== Protein inventory of immature Douglas fir (Pseudotsuga menziesii) seeds (1 to 212 of 2342) ==

Developing Douglas fir seeds were collected in midsummer, while still filling. In conifers most of the seed is the megagametophyte, a haploid nutritive tissue surrounding the embryo, both of which lay down storage reserves. Total protein was analysed by label-free shotgun proteomics against predicted Douglas fir gene models.

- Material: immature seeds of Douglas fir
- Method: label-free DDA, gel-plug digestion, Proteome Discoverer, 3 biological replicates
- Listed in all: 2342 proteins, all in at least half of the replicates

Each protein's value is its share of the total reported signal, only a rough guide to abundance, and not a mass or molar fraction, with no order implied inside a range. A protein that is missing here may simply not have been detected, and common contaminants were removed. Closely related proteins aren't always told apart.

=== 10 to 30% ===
- PSME_00028642-RA (aspartate aminotransferase, cytoplasmic)

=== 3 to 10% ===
- PSME_00010512-RA (vicilin-like antimicrobial peptides 2-2, partial)
- PSME_00021143-RA (citrin precursor)
- PSME_00026699-RA (vegetative cell wall protein gp1)
- PSME_00048172-RA (citrin precursor)
- PSME_00056089-RA (not_annotated)
- PSME_00056876-RA (not_annotated)

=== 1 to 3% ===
- PSME_00004940-RA (stromal 70 kDa heat shock-related protein, chloroplastic-like)
- PSME_00007809-RA (double-stranded RNA-binding protein 8-like)
- PSME_00010657-RA (probable galactinol--sucrose galactosyltransferase 6)
- PSME_00016325-RA (citrin precursor)
- PSME_00024935-RA (citrin precursor)
- PSME_00026698-RA (vicilin-like antimicrobial peptides 2-2)
- PSME_00037551-RA (citrin precursor)
- PSME_00056914-RA (zinc finger CCCH domain-containing protein 14-like)

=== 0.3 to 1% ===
- PSME_00000537-RA (ruBisCO large subunit-binding protein subunit alpha isoform X1)
- PSME_00002038-RA (protein disulfide-isomerase)
- PSME_00003827-RA (3-ketoacyl-CoA thiolase 2, peroxisomal)
- PSME_00005982-RA (peroxygenase 1)
- PSME_00010514-RA (vicilin-like antimicrobial peptides 2-2, partial)
- PSME_00011261-RA (patellin-3-like)
- PSME_00011955-RA (enolase 2)
- PSME_00012089-RA (phospholipase D alpha 1-like)
- PSME_00015394-RA (glyceraldehyde-3-phosphate dehydrogenase GAPCP2, chloroplastic)
- PSME_00019361-RA (oleosin 1)
- PSME_00021144-RA (citrin precursor)
- PSME_00021791-RA (ubiquitin fusion degradation protein 1 homolog)
- PSME_00026916-RA (bifunctional purine biosynthesis protein, putative)
- PSME_00033571-RA (glutamate--glyoxylate aminotransferase 1)
- PSME_00034116-RA (nodal modulator 3)
- PSME_00043347-RA (vicilin-like antimicrobial peptides 2-2)
- PSME_00043398-RA (glucose and ribitol dehydrogenase homolog 1 isoform X1)
- PSME_00046026-RA (laccase-7-like)
- PSME_00056530-RA (not_annotated)

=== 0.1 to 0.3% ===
- PSME_00000339-RA (60S ribosomal protein L11-1-like)
- PSME_00002058-RA (UTP--glucose-1-phosphate uridylyltransferase-like)
- PSME_00002089-RA (heat shock protein 83-like)
- PSME_00002374-RA (heat shock 70 kDa protein 17)
- PSME_00003829-RA
- PSME_00005366-RA (gamma carbonic anhydrase 1, mitochondrial)
- PSME_00005464-RA (peroxiredoxin-2B-like)
- PSME_00005905-RA (serine carboxypeptidase-like protein)
- PSME_00006535-RA
- PSME_00007202-RA (protein BONZAI 3)
- PSME_00007666-RA (40S ribosomal protein S20-2-like)
- PSME_00009637-RA (glutathione S-transferase F10-like)
- PSME_00009972-RA (glyceraldehyde-3-phosphate dehydrogenase, cytosolic)
- PSME_00010125-RA (phenylalanine ammonia-lyase-like)
- PSME_00010183-RA (Triosephosphate isomerase isoform 1)
- PSME_00010184-RA (triosphosphate isomerase-like protein)
- PSME_00010812-RA (endoplasmin homolog)
- PSME_00010903-RA (luminal-binding protein)
- PSME_00012705-RA (18.1 kDa class I heat shock protein-like)
- PSME_00013040-RA (ATP synthase subunit beta, mitochondrial)
- PSME_00013238-RA (phosphoglucomutase, cytoplasmic 2)
- PSME_00017732-RA (coatomer subunit gamma-2)
- PSME_00018769-RA (ribulose 1,5-bisphosphate carboxylase/oxygenase large subunit)
- PSME_00018823-RA (ribulose-1,5-bisphosphate carboxylase/oxygenase large subunit (chloroplast))
- PSME_00020262-RA (histone H3.2)
- PSME_00023454-RA (LRX1, putative)
- PSME_00026704-RA (protein YLS2-like)
- PSME_00030425-RA (Protein disulfide-isomerase)
- PSME_00030732-RA (60S ribosomal protein L5)
- PSME_00031056-RA (peroxidase 12-like)
- PSME_00031420-RA (protein BONZAI 1-like)
- PSME_00031614-RA (heat shock 70 kDa protein, mitochondrial-like)
- PSME_00033903-RA (L-ascorbate peroxidase, cytosolic)
- PSME_00037095-RA (mitochondrial outer membrane protein porin 5)
- PSME_00037177-RA (peroxidase 12-like)
- PSME_00037309-RA (40S ribosomal protein S5)
- PSME_00038002-RA (UF642 l-GalL-responsive protein 1)
- PSME_00039826-RA (probable fructose-bisphosphate aldolase 3, chloroplastic)
- PSME_00040849-RA (ATP synthase F1 subunit 1 (mitochondrion))
- PSME_00041230-RA (beta-xylosidase/alpha-L-arabinofuranosidase 2)
- PSME_00042167-RA (transketolase, chloroplastic)
- PSME_00044050-RA (peptidyl-prolyl cis-trans isomerase)
- PSME_00044294-RA (60S acidic ribosomal protein P0-like)
- PSME_00044321-RA (isoflavone reductase-like protein)
- PSME_00044328-RA (14-3-3-like protein)
- PSME_00046007-RA (alpha-1,4-glucan-protein synthase)
- PSME_00046440-RA (RNA polymerase II transcriptional coactivator KIWI)
- PSME_00047489-RA (elongation factor 1-alpha isoform 1)
- PSME_00049260-RA (low-temperature-induced 65 kDa protein-like)
- PSME_00049840-RA (heat shock protein 90-2-like)
- PSME_00050958-RA (acetylornithine aminotransferase, mitochondrial-like)
- PSME_00052196-RA (not_annotated)
- PSME_00055102-RA (probable S-adenosylmethionine-dependent methyltransferase At5g38100)
- PSME_00055207-RA (heat shock cognate 70 kDa protein 2-like)
- PSME_00055637-RA (heat shock protein, putative)
- PSME_00056527-RA (enolase)
- PSME_00057094-RA (ribosomal L1 domain-containing protein 1 isoform X2)

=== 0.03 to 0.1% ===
- PSME_00000001-RA (Superoxide dismutase)
- PSME_00000058-RA (chaperonin 60 subunit beta 2, chloroplastic isoform X2)
- PSME_00000090-RA (40S ribosomal protein S4-3)
- PSME_00000091-RA (dihydrolipoyl dehydrogenase, mitochondrial-like)
- PSME_00000376-RA (probable histone H2B.1-like)
- PSME_00000400-RA (60S ribosomal protein L21-1)
- PSME_00000452-RA (alcohol dehydrogenase class-3)
- PSME_00000556-RA (aldehyde dehydrogenase family protein)
- PSME_00000620-RA (probable aldehyde dehydrogenase)
- PSME_00000777-RA (40S ribosomal protein S7-like)
- PSME_00000923-RA (biotin carboxylase 1, chloroplastic)
- PSME_00001055-RA (70 kDa peptidyl-prolyl isomerase-like isoform X1)
- PSME_00001068-RA (fumarylacetoacetase-like)
- PSME_00001070-RA (Alcohol dehydrogenase 1)
- PSME_00001090-RA (clathrin heavy chain 1-like)
- PSME_00001340-RA (succinate dehydrogenase)
- PSME_00001605-RA (40S ribosomal protein S8-like)
- PSME_00002216-RA (formin-like protein 5)
- PSME_00002336-RA (L-ascorbate peroxidase 2)
- PSME_00002345-RA (aspartate aminotransferase, mitochondrial)
- PSME_00002484-RA (pyrophosphate-dependent phosphofructokinase alpha subunit family protein)
- PSME_00002625-RA (acyl-CoA-binding domain-containing protein 1-like)
- PSME_00002671-RA (60S ribosomal protein L23a-like)
- PSME_00002857-RA (putative receptor-like protein kinase At4g00960)
- PSME_00003087-RA
- PSME_00003477-RA (probable protein phosphatase 2C 76)
- PSME_00003753-RA (60S ribosomal protein L37a-like isoform X1)
- PSME_00003773-RA (malate synthase, glyoxysomal)
- PSME_00003830-RA
- PSME_00004883-RA (carbonic anhydrase 2-like)
- PSME_00004950-RA (Adenosine kinase 2)
- PSME_00005308-RA (histone deacetylase HDT2-like)
- PSME_00005544-RA (TCP-1/cpn60 chaperonin family protein)
- PSME_00005683-RA (calreticulin-like)
- PSME_00005810-RA (elongation factor 1-delta-like)
- PSME_00005939-RA (calnexin homolog)
- PSME_00007391-RA (gamma carbonic anhydrase-like 1, mitochondrial)
- PSME_00007668-RA (S-formylglutathione hydrolase)
- PSME_00007702-RA (60S ribosomal protein L28-2-like)
- PSME_00007776-RA (protein disulfide isomerase-like protein)
- PSME_00008089-RA (ribulose bisphosphate carboxylase small chain clone 512-like)
- PSME_00008710-RA (chaperonin CPN60-like 2, mitochondrial-like)
- PSME_00009009-RA (adenosylhomocysteinase 1-like isoform X1)
- PSME_00009870-RA (aspartate aminotransferase, chloroplastic)
- PSME_00009882-RA (glucose-6-phosphate 1-dehydrogenase, cytoplasmic isoform)
- PSME_00010295-RA (catalase isozyme 2-like)
- PSME_00010516-RA (vicilin-like antimicrobial peptides 2-2, partial)
- PSME_00010533-RA (60S ribosomal protein L18-2-like)
- PSME_00010622-RA (formin-like protein 20)
- PSME_00011437-RA (small heat shock protein, chloroplastic)
- PSME_00011759-RA (histone H3.3-like)
- PSME_00011984-RA (40S ribosomal protein S18 isoform X1)
- PSME_00012250-RA (1-Cys peroxiredoxin PER1)
- PSME_00012922-RA (probable NAD(P)H dehydrogenase (quinone) FQR1-like 1)
- PSME_00013059-RA (Aminopeptidase N)
- PSME_00013867-RA (nucleosome assembly protein family)
- PSME_00013947-RA (hsp70-Hsp90 organizing protein 3)
- PSME_00014266-RA (protein disulfide-isomerase like 2-1)
- PSME_00015044-RA (universal stress protein A-like protein)
- PSME_00015353-RA
- PSME_00015628-RA (60S ribosomal protein L27-3)
- PSME_00015897-RA (60S ribosomal protein L23)
- PSME_00016408-RA (heat shock 70 kDa protein 15-like)
- PSME_00016707-RA (ubiquitin-activating enzyme E1 2)
- PSME_00016742-RA (alpha-1,4 glucan phosphorylase L isozyme, chloroplastic/amyloplastic)
- PSME_00016911-RA (NADP-dependent isocitrate dehydrogenase)
- PSME_00017098-RA (nucleoside diphosphate kinase 1)
- PSME_00017291-RA (formate dehydrogenase, mitochondrial)
- PSME_00017936-RA (dihydrolipoyllysine-residue acetyltransferase component 2 of pyruvate dehydrogenase complex, mitochondrial-like isoform X2)
- PSME_00019022-RA (cysteine synthase)
- PSME_00019330-RA (reticulon-like protein B1)
- PSME_00019474-RA (protein WEAK CHLOROPLAST MOVEMENT UNDER BLUE LIGHT 1-like)
- PSME_00019501-RA (mitochondrial outer membrane protein porin of 36 kDa)
- PSME_00019526-RA (selenium-binding protein 1)
- PSME_00020559-RA (40S ribosomal protein S27-2)
- PSME_00022272-RA (3-ketoacyl-acyl carrier protein synthase I isoform 1)
- PSME_00022650-RA (26S protease regulatory subunit 6B homolog)
- PSME_00023023-RA (2,3-bisphosphoglycerate-independent phosphoglycerate mutase)
- PSME_00023147-RA (beta-D-xylosidase 1-like)
- PSME_00023200-RA (17.6 kDa class I heat shock protein-like)
- PSME_00024504-RA (60S ribosomal protein L22-2)
- PSME_00025508-RA (40S ribosomal protein S10)
- PSME_00025749-RA (proliferation-associated protein 2G4 isoform X1)
- PSME_00025791-RA (triosephosphate isomerase, chloroplastic)
- PSME_00027607-RA (tubulin beta-1 chain)
- PSME_00030056-RA (luminal-binding protein 5)
- PSME_00030803-RA (nucleosome assembly protein 1)
- PSME_00031581-RA (target of Myb protein 1)
- PSME_00033636-RA (60S ribosomal protein L18a)
- PSME_00033711-RA (triosephosphate isomerase, chloroplastic)
- PSME_00033803-RA (aquaporin TIP1-1-like)
- PSME_00033899-RA (protein FLX-like 3)
- PSME_00034257-RA (UDP-glycosyltransferase 86A1-like)
- PSME_00034333-RA (leucine aminopeptidase 1-like)
- PSME_00035259-RA (short-chain dehydrogenase reductase 2a-like)
- PSME_00035462-RA (probable ATP synthase 24 kDa subunit, mitochondrial)
- PSME_00036125-RA (elongation factor 1-delta-like)
- PSME_00037040-RA (protein MOTHER of FT and TF 1)
- PSME_00037425-RA (transaldolase-like protein)
- PSME_00037764-RA (peptidyl-prolyl cis-trans isomerase)
- PSME_00038635-RA (TOM1-like protein 2)
- PSME_00039689-RA (malate dehydrogenase)
- PSME_00040346-RA (probable histone H2A.5)
- PSME_00040532-RA (IAP-like protein 1 isoform 5)
- PSME_00040767-RA (60S ribosomal protein L7-2)
- PSME_00042423-RA (60S ribosomal protein L10)
- PSME_00043108-RA (eukaryotic translation elongation factor, putative)
- PSME_00043603-RA (lipoxygenase homology domain-containing protein 1-like)
- PSME_00044624-RA (glutelin type-A 1-like)
- PSME_00044639-RA (40S ribosomal protein SA)
- PSME_00044973-RA (60S ribosomal protein L6)
- PSME_00045055-RA (putative 4-hydroxy-4-methyl-2-oxoglutarate aldolase 3)
- PSME_00046623-RA (12-oxophytodienoate reductase 7)
- PSME_00049328-RA (peroxidase 4-like)
- PSME_00050084-RA (60S ribosomal protein L9)
- PSME_00050271-RA (pyruvate kinase, cytosolic isozyme)
- PSME_00051003-RA (heat shock cognate 70 kDa protein 2)
- PSME_00052688-RA (embryonic protein DC-8-like isoform X1)
- PSME_00052834-RA (malate dehydrogenase, chloroplastic-like isoform X1)
- PSME_00053040-RA (60S ribosomal L12-like protein)
- PSME_00054687-RA (guanine nucleotide-binding protein subunit beta-like protein)

A cytoplasmic aspartate aminotransferase heads the list, followed by vicilin-like 7S globulins and several models annotated as citrin precursor, which are legumin-type 11S storage globulins named after a citrus homologue. Oleosin 1 and a galactinol–sucrose galactosyltransferase of raffinose synthesis point to oil-body formation and desiccation preparation; several prominent entries are unannotated gene models.